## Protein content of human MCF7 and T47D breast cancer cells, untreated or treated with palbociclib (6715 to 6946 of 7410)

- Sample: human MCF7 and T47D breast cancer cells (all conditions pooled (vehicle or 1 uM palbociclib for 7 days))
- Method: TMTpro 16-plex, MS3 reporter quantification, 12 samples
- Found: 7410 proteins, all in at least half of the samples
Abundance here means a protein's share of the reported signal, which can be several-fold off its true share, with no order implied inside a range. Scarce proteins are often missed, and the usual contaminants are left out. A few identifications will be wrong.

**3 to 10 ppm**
- ABHD2 – Monoacylglycerol lipase ABHD2
- ADCY6 – Adenylate cyclase type 6
- AGFG2 – Arf-GAP domain and FG repeat-containing protein 2
- AGO3 – Protein argonaute-3
- AHDC1 – Transcription factor Gibbin
- ALG14 – UDP-N-acetylglucosamine transferase subunit ALG14
- ALKBH3 – Alpha-ketoglutarate-dependent dioxygenase alkB homolog 3
- ALKBH4 – Alpha-ketoglutarate-dependent dioxygenase alkB homolog 4
- ANKRD13A – Ankyrin repeat domain-containing protein 13A
- ANKRD27 – Ankyrin repeat domain-containing protein 27
- ANXA13 – Annexin A13
- AP3M2 – AP-3 complex subunit mu-2
- AP5B1 – AP-5 complex subunit beta-1
- APBA3 – Amyloid-beta A4 precursor protein-binding family A member 3
- APEX2 – DNA-(apurinic or apyrimidinic site) endonuclease 2
- AR – Androgen receptor
- ARL13B – ADP-ribosylation factor-like protein 13B
- ATAD5 – ATPase family AAA domain-containing protein 5
- ATF7 – Cyclic AMP-dependent transcription factor ATF-7
- ATP13A2 – Polyamine-transporting ATPase 13A2
- ATP6V0A4 – V-type proton ATPase 116 kDa subunit a 4
- B4GALT7 – Beta-1,4-galactosyltransferase 7
- BTBD10 – BTB/POZ domain-containing protein 10
- BTBD8 – BTB/POZ domain-containing protein 8
- C14orf93 – Uncharacterized protein C14orf93
- C1orf21 – Uncharacterized protein C1orf21
- C1orf43 – Protein C1orf43
- C2CD2L – Phospholipid transfer protein C2CD2L
- C2orf15 – Uncharacterized protein C2orf15
- C9orf40 – Uncharacterized protein C9orf40
- CASP4 – Caspase-4
- CASP8AP2 – CASP8-associated protein 2
- CBLB – E3 ubiquitin-protein ligase CBL-B
- CBX6 – Chromobox protein homolog 6
- CCND3 – G1/S-specific cyclin-D3
- CCNL2 – Cyclin-L2
- CENPP – Centromere protein P
- CEP128 – Centrosomal protein of 128 kDa
- CLCN3 – H(+)/Cl(-) exchange transporter 3
- CLCN5 – H(+)/Cl(-) exchange transporter 5
- CLGN – Calmegin
- CRTC3 – CREB-regulated transcription coactivator 3
- CRYBG2 – Beta/gamma crystallin domain-containing protein 2
- CSNK1D – Casein kinase I isoform delta
- CSNK1G3 – Casein kinase I isoform gamma-3
- DAPK3 – Death-associated protein kinase 3
- DCAF10 – DDB1- and CUL4-associated factor 10
- DGKD – Diacylglycerol kinase delta
- DHX58 – ATP-dependent RNA helicase DHX58
- DIS3L – DIS3-like exonuclease 1
- DNAJC16 – DnaJ homolog subfamily C member 16
- DNAL1 – Dynein axonemal light chain 1
- DYM – Dymeclin
- DZIP3 – E3 ubiquitin-protein ligase DZIP3
- EHD3 – EH domain-containing protein 3
- ELP5 – Elongator complex protein 5
- ENDOG – Endonuclease G, mitochondrial
- ERO1B – ERO1-like protein beta
- EVPLL – Envoplakin-like protein
- FAM110A – Protein FAM110A
- FAM169A – Soluble lamin-associated protein of 75 kDa
- FANCG – Fanconi anemia group G protein
- FBRS – Probable fibrosin-1
- FBXL19 – F-box/LRR-repeat protein 19
- FBXO6 – F-box only protein 6
- FIRRM – FIGNL1-interacting regulator of recombination and mitosis
- FKRP – Ribitol 5-phosphate transferase FKRP
- FRA10AC1 – Protein FRA10AC1
- GABARAPL1 – Gamma-aminobutyric acid receptor-associated protein-like 1
- GCA – Grancalcin
- GDF15 – Growth/differentiation factor 15
- GEMIN7 – Gem-associated protein 7
- GFAP – Glial fibrillary acidic protein
- GMPR – GMP reductase 1
- GNE – Bifunctional UDP-N-acetylglucosamine 2-epimerase/N-acetylmannosamine kinase
- GNMT – Glycine N-methyltransferase
- GPBP1 – Vasculin
- GPD1 – Glycerol-3-phosphate dehydrogenase [NAD(+)], cytoplasmic
- GPN3 – GPN-loop GTPase 3
- GRB7 – Growth factor receptor-bound protein 7
- HERC6 – Probable E3 ubiquitin-protein ligase HERC6
- HLA-B – HLA class I histocompatibility antigen, B alpha chain
- HSF2 – Heat shock factor protein 2
- ICE1 – Little elongation complex subunit 1
- IFRD1 – Interferon-related developmental regulator 1
- IGF2BP2 – Insulin-like growth factor 2 mRNA-binding protein 2
- INTS9 – Integrator complex subunit 9
- JUN – Transcription factor Jun
- KANK1 – KN motif and ankyrin repeat domain-containing protein 1
- KAT14 – Cysteine-rich protein 2-binding protein
- KATNB1 – Katanin p80 WD40 repeat-containing subunit B1
- KAZN – Kazrin
- KBTBD2 – Kelch repeat and BTB domain-containing protein 2
- KCTD9 – BTB/POZ domain-containing protein KCTD9
- KDM4A – Lysine-specific demethylase 4A
- KRAS – GTPase KRas
- KRBOX5 – KRAB domain-containing protein 5
- KRTCAP3 – Keratinocyte-associated protein 3
- LATS2 – Serine/threonine-protein kinase LATS2
- LDB1 – LIM domain-binding protein 1
- LFNG – Beta-1,3-N-acetylglucosaminyltransferase lunatic fringe
- LMBRD1 – Lysosomal cobalamin transport escort protein LMBD1
- LOXL1 – Lysyl oxidase homolog 1
- LYSMD1 – LysM and putative peptidoglycan-binding domain-containing protein 1
- MBNL3 – Muscleblind-like protein 3
- MCRIP2 – MAPK regulated corepressor interacting protein 2
- MED9 – Mediator of RNA polymerase II transcription subunit 9
- MELTF – Melanotransferrin
- METTL25 – Probable methyltransferase-like protein 25
- MFSD11 – UNC93-like protein MFSD11
- MFSD8 – Major facilitator superfamily domain-containing protein 8
- MICA – MHC class I polypeptide-related sequence A
- MIF4GD – MIF4G domain-containing protein
- MMACHC – Cyanocobalamin reductase / alkylcobalamin dealkylase
- MSL2 – E3 ubiquitin-protein ligase MSL2
- MTERF1 – Transcription termination factor 1, mitochondrial
- MTFMT – Methionyl-tRNA formyltransferase, mitochondrial
- MTFR1L – Mitochondrial fission regulator 1-like
- MTMR2 – Phosphatidylinositol-3,5-bisphosphate 3-phosphatase MTMR2
- MTRF1 – Peptide chain release factor 1, mitochondrial
- MYO10 – Unconventional myosin-X
- MYO9A – Unconventional myosin-IXa
- MZB1 – Marginal zone B- and B1-cell-specific protein
- NAA38 – N-alpha-acetyltransferase 38, NatC auxiliary subunit
- NAGPA – N-acetylglucosamine-1-phosphodiester alpha-N-acetylglucosaminidase
- NDEL1 – Nuclear distribution protein nudE-like 1
- NEK4 – Serine/threonine-protein kinase Nek4
- NET1 – Neuroepithelial cell-transforming gene 1 protein
- NFKBIA – NF-kappa-B inhibitor alpha
- NOL4L – Nucleolar protein 4-like
- NPAT – Protein NPAT
- NRF1 – Nuclear respiratory factor 1
- OPA3 – Optic atrophy 3 protein
- PABIR2 – PABIR family member 2
- PANK3 – Pantothenate kinase 3
- PATZ1 – POZ-, AT hook-, and zinc finger-containing protein 1
- PCDHB13 – Protocadherin beta-13
- PHF20L1 – PHD finger protein 20-like protein 1
- PIP5K1C – Phosphatidylinositol 4-phosphate 5-kinase type-1 gamma
- PITX1 – Pituitary homeobox 1
- PLEKHJ1 – Pleckstrin homology domain-containing family J member 1
- PLSCR3 – Phospholipid scramblase 3
- POC5 – Centrosomal protein POC5
- PPP1R14B – Protein phosphatase 1 regulatory subunit 14B
- PPP3CB – Serine/threonine-protein phosphatase 2B catalytic subunit beta isoform
- PPTC7 – Protein phosphatase PTC7 homolog
- PSEN2 – Presenilin-2
- RAB11FIP5 – Rab11 family-interacting protein 5
- RAB40C – Ras-related protein Rab-40C
- RAB8B – Ras-related protein Rab-8B
- RAP2A – Ras-related protein Rap-2a
- RAVER2 – Ribonucleoprotein PTB-binding 2
- RBBP8 – DNA endonuclease RBBP8
- RBM4 – RNA-binding protein 4
- RBMS2 – RNA-binding motif, single-stranded-interacting protein 2
- RFWD3 – E3 ubiquitin-protein ligase RFWD3
- RIC8B – Chaperone Ric-8B
- RNASEH2C – Ribonuclease H2 subunit C
- RNF121 – E3 ubiquitin ligase RNF121
- RNF220 – E3 ubiquitin-protein ligase RNF220
- RPP21 – Ribonuclease P protein subunit p21
- RPP25 – Ribonuclease P protein subunit p25
- RPP40 – Ribonuclease P protein subunit p40
- RTL8A – Retrotransposon Gag-like protein 8A
- RXYLT1 – Ribitol-5-phosphate xylosyltransferase 1
- SAC3D1 – SAC3 domain-containing protein 1
- SELENOK – Selenoprotein K
- SEMA3B – Semaphorin-3B
- SENP1 – Sentrin-specific protease 1
- SGF29 – SAGA-associated factor 29
- SGK3 – Serine/threonine-protein kinase Sgk3
- SGMS1 – Phosphatidylcholine:ceramide cholinephosphotransferase 1
- SHPRH – E3 ubiquitin-protein ligase SHPRH
- SHQ1 – Protein SHQ1 homolog
- SLC12A6 – Solute carrier family 12 member 6
- SLC25A21 – Mitochondrial 2-oxodicarboxylate carrier
- SLC25A36 – Solute carrier family 25 member 36
- SLC25A44 – Solute carrier family 25 member 44
- SLC39A8 – Metal cation symporter ZIP8
- SMTN – Smoothelin
- SNX16 – Sorting nexin-16
- SOWAHB – Ankyrin repeat domain-containing protein SOWAHB
- SPDL1 – Protein Spindly
- SREBF1 – Sterol regulatory element-binding protein 1
- SSBP2 – Single-stranded DNA-binding protein 2
- STARD3NL – STARD3 N-terminal-like protein
- STX10 – Syntaxin-10
- SUV39H2 – Histone-lysine N-methyltransferase SUV39H2
- SYNE1 – Nesprin-1
- TADA3 – Transcriptional adapter 3
- TAF3 – Transcription initiation factor TFIID subunit 3
- TASP1 – Threonine aspartase 1
- TBC1D12 – TBC1 domain family member 12
- TEAD3 – Transcriptional enhancer factor TEF-5
- TEPSIN – AP-4 complex accessory subunit Tepsin
- TERF1 – Telomeric repeat-binding factor 1
- TIGD1 – Tigger transposable element-derived protein 1
- TMCC3 – Transmembrane and coiled-coil domain protein 3
- TMEM106B – Transmembrane protein 106B
- TMEM167A – Protein kish-A
- TMEM231 – Transmembrane protein 231
- TMEM62 – Transmembrane protein 62
- TNFRSF10B – Tumor necrosis factor receptor superfamily member 10B
- TNFRSF12A – Tumor necrosis factor receptor superfamily member 12A
- TNRC6C – Trinucleotide repeat-containing gene 6C protein
- TRIM2 – Tripartite motif-containing protein 2
- TRMT61A – tRNA (adenine(58)-N(1))-methyltransferase catalytic subunit TRMT61A
- TSR2 – Pre-rRNA-processing protein TSR2 homolog
- UBE2G2 – Ubiquitin-conjugating enzyme E2 G2
- UBN1 – Ubinuclein-1
- UBTD1 – Ubiquitin domain-containing protein 1
- UGGT2 – UDP-glucose:glycoprotein glucosyltransferase 2
- ULK1 – Serine/threonine-protein kinase ULK1
- UPRT – Uracil phosphoribosyltransferase homolog
- USF1 – Upstream stimulatory factor 1
- USP38 – Ubiquitin carboxyl-terminal hydrolase 38
- VAMP3 – Vesicle-associated membrane protein 3
- VPS54 – Vacuolar protein sorting-associated protein 54
- VTCN1 – V-set domain-containing T-cell activation inhibitor 1
- WDR47 – WD repeat-containing protein 47
- YDJC – Carbohydrate deacetylase
- ZBTB33 – Transcriptional regulator Kaiso
- ZBTB5 – Zinc finger and BTB domain-containing protein 5
- ZCCHC7 – Zinc finger CCHC domain-containing protein 7
- ZFP2 – Zinc finger protein ZFP2
- ZFX – Zinc finger X-chromosomal protein
- ZNF140 – Zinc finger protein 140
- ZNF141 – Zinc finger protein 141
- ZNF417 – Zinc finger protein 417
- ZNF593 – Zinc finger protein 593
- ZNF688 – Zinc finger protein 688
- ZSCAN31 – Zinc finger and SCAN domain-containing protein 31